## Mus musculus Il1a (Interleukin-1 alpha) [P01582]

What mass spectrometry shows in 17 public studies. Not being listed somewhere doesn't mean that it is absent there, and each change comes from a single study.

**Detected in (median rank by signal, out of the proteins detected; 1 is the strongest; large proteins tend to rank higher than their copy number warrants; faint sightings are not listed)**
- lung neutrophils  #2500 of 4200 (1 study)
- LM3 cells  #3200 of 5800 (1 study)
- immortalized macrophages  #3100 of 4900 (1 study)
- BV-2 cells  #4300 of 8100 (1 study)
- paw skin  #4100 of 6900 (2 studies, 3800 to 4400)

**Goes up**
- CD3/CD28 activation for 24 h vs non-stimulated, empty vector, in primary CD4+ T cells from mice transduced with an empty vector: quantified only in Control 24 h (n=4)
- CD3/CD28 activation for 48 h vs non-stimulated, empty vector, in primary CD4+ T cells from mice transduced with an empty vector: quantified only in Control 48 h (n=4)
- 4.5 h anti-CD3 restimulation vs IL-2 only, wild type, in in vitro activated cytotoxic T lymphocytes from mouse, maintained in IL-2: 3.6× (n=4)
- anti-CD3 restimulation (4.5 h) vs IL-2 maintained unstimulated, both untreated, in mouse cytotoxic T lymphocytes (CD8+ effector T cells) expanded in culture: 5.7× (n=4)
- LPS (6 h) vs untreated, in immortalised bone marrow-derived macrophages (iBMDM) from mice, control sgRNA: quantified only in WT LPS 6 h (n=4)
- LPS (12 h) vs untreated, in immortalised bone marrow-derived macrophages (iBMDM) from mice, control sgRNA: quantified only in WT LPS 12 h (n=4)
- Pam3CSK4 priming then transfected Kdo2-lipid A vs untreated, in immortalized bone-marrow-derived macrophages from mice: quantified only in Primed + Kdo2 (n=3)
- LPS (6 h) vs untreated, in immortalized mouse macrophages (wild type): 2.8× (n=3)
- LPS (24 h) vs untreated, in immortalized mouse macrophages (wild type): 5.4× (n=3)
- LPS (6 h) vs untreated, in MARCKS knockout cells, in immortalized mouse macrophages with CRISPR MARCKS knockout: 3.1× (n=3)
- LPS (24 h) vs untreated, in MARCKS knockout cells, in immortalized mouse macrophages with CRISPR MARCKS knockout: 4.5× (n=3)
- LPS (100 ng/ml, 24 h) vs untrained, in macrophages differentiated in culture from mouse Hoxb8 progenitors with M-CSF: quantified only in LPS (n=4)
- poly(I:C) (10 µg/ml, 24 h) vs untrained, in macrophages differentiated in culture from mouse Hoxb8 progenitors with M-CSF: quantified only in poly(I:C) (n=4)
- CpG vs mock, in MutuDC dendritic cell line from mouse: quantified only in CpG (n=3)
- IFN-γ and LPS (24 h) vs untreated, in mouse RAW264.7 macrophage cell line: 49× (n=3, technical repeats)
- LPS vs untreated, in ROSA control knockout cells, in RAW264.7-Dox-Cas9 mouse macrophage cells with Cas9 induced by doxycycline: 8.6× (n=3)
- imiquimod with vehicle gel vs vehicle gel only, in back skin of adult mice: 3.1× (n=6)

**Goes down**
- doxycycline (4.5 h) vs untreated, both restimulated with anti-CD3, in mouse cytotoxic T lymphocytes (CD8+ effector T cells) expanded in culture: 2.2× (n=4)
- Kdm5b knockout pool vs wild type, both with LPS for 24 h, in immortalized adult-derived mouse microglial (IMG) cells: 1.7× (n=3)
- Foxn1 overexpression vs GFP control, both in hypoxia, in cultured mouse keratinocytes co-cultured with dermal fibroblasts: 5.6×
- zileuton vs vehicle gel, both with imiquimod, in back skin of adult mice: 2× (n=6)
- cligosiban vs vehicle gel, both with imiquimod, in back skin of adult mice: 2.8× (n=6)
- anti-IL-17RA antibody vs vehicle gel, both with imiquimod, in back skin of adult mice: 3.1× (n=6)